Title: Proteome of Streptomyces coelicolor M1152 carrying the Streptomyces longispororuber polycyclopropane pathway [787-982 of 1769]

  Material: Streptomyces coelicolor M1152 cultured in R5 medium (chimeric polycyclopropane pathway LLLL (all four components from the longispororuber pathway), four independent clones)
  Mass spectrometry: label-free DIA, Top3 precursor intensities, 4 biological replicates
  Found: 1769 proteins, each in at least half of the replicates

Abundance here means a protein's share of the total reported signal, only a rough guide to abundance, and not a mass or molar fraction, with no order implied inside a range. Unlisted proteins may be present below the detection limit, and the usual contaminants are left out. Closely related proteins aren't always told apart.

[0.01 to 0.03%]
symbol	name
acpS	Holo-[acyl-carrier-protein] synthase
ahpD	Alkyl hydroperoxide reductase AhpD
aroB	3-dehydroquinate synthase
carA	Carbamoyl-phosphate synthase small chain
cobQ	Cobyric acid synthase
cysS	Cysteine--tRNA ligase
dapB	4-hydroxy-tetrahydrodipicolinate reductase
der	
dnaJ2	Chaperone protein DnaJ 2
fmt	Methionyl-tRNA formyltransferase
glkA	Glucokinase
hemE	Uroporphyrinogen decarboxylase
hemH	Probable ferrochelatase
hisG	ATP phosphoribosyltransferase
hmgA	Homogentisate 1,2-dioxygenase
lgt1	Prolipoprotein diacylglyceryl transferase 1
lipA	Lipoyl synthase
map	Methionine aminopeptidase
mqnA	Chorismate dehydratase
mqnE	Aminodeoxyfutalosine synthase
mshD	Mycothiol acetyltransferase
murB	UDP-N-acetylenolpyruvoylglucosamine reductase
murE	UDP-N-acetylmuramoyl-L-alanyl-D-glutamate--2,6-diaminopimelate ligase
nuoL	NADH-quinone oxidoreductase subunit L
obg	
orn	Oligoribonuclease
pckG	Phosphoenolpyruvate carboxykinase
pfkA2	ATP-dependent 6-phosphofructokinase 2
pfkA3	ATP-dependent 6-phosphofructokinase 3
pgl	6-phosphogluconolactonase
pkaA	Serine/threonine-protein kinase PkaA
pyrE	Orotate phosphoribosyltransferase
rnc	Ribonuclease 3
rpoZ	DNA-directed RNA polymerase subunit omega
rpsK	30S ribosomal protein S11
rpsR1	30S ribosomal protein S18 1
rsmG	Ribosomal RNA small subunit methyltransferase G
SCO0203	Putative two-component sensor
SCO0277	Uncharacterized protein
SCO0324	Putative secreted protein
SCO0400	Putative epimerase
SCO0888	Putative secreted protein
SCO0909	Uncharacterized protein
SCO0913	Uncharacterized protein
SCO0929	Uncharacterized protein
SCO0987	Putative integral membrane protein
SCO0995	Putative methyltransferase
SCO1075	Putative bifunctional protein (ATP/GTP binding protein/MutT-like)
SCO1152	Putative helicase
SCO1183	Uncharacterized protein
SCO1228	Putative acyltransferase
SCO1401	Uncharacterized protein
SCO1453	Uncharacterized protein
SCO1545	Putative acetyltransferase
SCO1554	Nicotinate-nucleotide--dimethylbenzimidazole phosphoribosyltransferase
SCO1565	Putative glycerophosphoryl diester phosphodiesterase
SCO1569	Putative oxidoreductase
SCO1611	Putative dehydrogenase
SCO1612	Putative aldehyde dehydrogenase
SCO1636	Uncharacterized protein
SCO1655	Putative lipoprotein oligopeptide binding protein
SCO1750	Putative acyl CoA dehydrogenase
SCO1777	Uncharacterized protein
SCO1851	Cob(I)alamin adenosyltransferase (EC 2.5.1.17)
SCO1964	Putative export associated protein
SCO1987	Uncharacterized protein
SCO2004	Putative formate dehydrogenase
SCO2011	Putative branched chain amino acid transport ATP-binding protein
SCO2021	Uncharacterized protein
SCO2093	Uncharacterized protein
SCO2103	Methylenetetrahydrofolate reductase
SCO2127	Uncharacterized protein SCO2127
SCO2150	Cytochrome C heme-binding subunit
SCO2165	Putative two component system response regulator
SCO2196	Putative integral membrane protein
SCO2219	Uncharacterized protein
SCO2338	Putative O-methyltransferase
SCO2339	Uncharacterized protein
SCO2366	Putative integral membrane protein
SCO2380	Uncharacterized protein
SCO2439	Putative calcium-binding protein
SCO2494	Putative pyruvate phosphate dikinase
SCO2522	Uncharacterized protein
SCO2529	Putative metalloprotease
SCO2532	PhoH-like protein
SCO2561	Putative long-chain fatty-acid CoA ligase
SCO2594	Exopolysaccharide phosphotransferase SCO2594
SCO2779	Acyl-CoA dehydrogenase
SCO2795	Putative sugar binding secreted protein
SCO2847	Putative oxidoreductase
SCO2901	Uncharacterized protein
SCO2917	Nicotinate phosphoribosyltransferase
SCO2920	Putative secreted protease
SCO2949	UDP-N-acetylglucosamine 1-carboxyvinyltransferase
SCO3001	Uncharacterized protein
SCO3024	Putative transport protein
SCO3048	Putative membrane protein
SCO3059	N5-carboxyaminoimidazole ribonucleotide mutase
SCO3181	Molybdopterin biosynthesis protein
SCO3188	Purine nucleoside phosphorylase
SCO3298	Putative oxidoreductase
SCO3323	Putative RNA polymerase sigma factor
SCO3328	Uncharacterized protein
SCO3337	Pyrroline-5-carboxylate reductase
SCO3652	Putative membrane protein
SCO3658	Putative aspartate aminotransferase
SCO3673	Putative iron-sulphur-binding reductase
SCO3675	Putative conserved secreted protein
SCO3727	Putative stress response protein
SCO3823	Putative quinone oxidoreductase
SCO3829	Putative dihydrolipoamide acyltransferase component E2
SCO3841	Uncharacterized protein
SCO3844	Putative secreted protein
SCO3917	Uncharacterized protein
SCO3950	Uncharacterized protein
SCO4006	Putative fatty acid CoA ligase
SCO4009	Putative bifunctional protein (Histidine kinase and regulator)
SCO4026	Putative ATP binding protein
SCO4141	Phosphate ABC transport system permease protein
SCO4144	Uncharacterized protein
SCO4163	Putative secreted protein
SCO4165	Uncharacterized protein
SCO4198	Putative DNA-binding protein
SCO4256	Putative hydrolytic protein
SCO4288	Trehalose 6-phosphate phosphatase
SCO4311	Uncharacterized protein
SCO4371	Uncharacterized protein
SCO4388	Putative citrate synthase
SCO4444	Glutathione peroxidase
SCO4453	Uncharacterized protein
SCO4475	Putative cytochrome biogenesis related protein
SCO4539	Uncharacterized protein
SCO4545	Uncharacterized protein
SCO4566	NuoE, NADH dehydrogenase subunit
SCO4583	Putative polyprenyl diphosphate synthase
SCO4594	Putative oxidoreductase
SCO4630	Uncharacterized protein
SCO4678	Uncharacterized protein
SCO4775	Serine/threonine protein kinase
SCO4861	Uncharacterized protein
SCO4878	Putative glycosyltransferase
SCO4879	Uncharacterized protein
SCO4916	Putative phosphomannomutase
SCO4926	Propionyl-CoA carboxylase complex B subunit
SCO5069	Putative oxidoreductase
SCO5101	Uncharacterized protein
SCO5116	Putative peptide transport system ATP-binding subunit
SCO5128	Putative membrane protein
SCO5139	Succinyl-diaminopimelate desuccinylase
SCO5143	DNA-3-methyladenine glycosylase I
SCO5170	Putative tetR-family transcriptional regulator
SCO5192	Uncharacterized protein
SCO5197	Uncharacterized protein
SCO5203	Uncharacterized protein
SCO5275	Putative ATP/GTP binding protein
SCO5332	Uncharacterized protein
SCO5539	Uncharacterized protein
SCO5543	Uncharacterized protein
SCO5561	Uncharacterized protein
SCO5723	Putative regulator, BldB
SCO5857	FAD-dependent oxidoreductase
SCO5952	Putative membrane protein
SCO5972	Uncharacterized protein
SCO5998	Putative UDP-N-acetylglucosamine transferase
SCO6027	Acetyl-coa acetyltransferase (Thiolase)
SCO6028	Putative ribonuclease
SCO6041	Putative protoporphyrinogen oxidase
SCO6076	Putative dipeptidase
SCO6090	Putative antibiotic resistance macrolide glycosyltransferase
SCO6098	Sulfate adenylyltransferase
SCO6122	Putative membrane protein
SCO6196	Putative long-chain-fatty-acid-CoA ligase
SCO6199	Secreted esterase
SCO6216	Uncharacterized protein
SCO6414	Uncharacterized protein
SCO6431	Putative peptide synthase
SCO6455	Putative ABC transporter ATP-binding protein
SCO6487	Putative aminoacylase
SCO6510	Uncharacterized protein
SCO6549	Uncharacterized protein
SCO6593	Uncharacterized protein
SCO6621	Uncharacterized protein
SCO6717	Putative acyl-[acyl-carrier protein] desaturase
SCO6979	Probable solute-binding lipoprotein
SCO6983	Uncharacterized protein
SCO7040	Glyceraldehyde-3-phosphate dehydrogenase
SCO7072	Uncharacterized protein
SCO7197	Putative amino acid transport integral membrane protein
SCO7271	Putative ion channel subunit
SCO7356	Oxidoreductase
SCO7654	Putative oxidoreductase
thiE	Thiamine-phosphate synthase
thyX	Thymidylate synthase ThyX
tilS	tRNA(Ile)-lysidine synthase
trkA	Trk system potassium uptake protein TrkA
ung2	Uracil-DNA glycosylase 2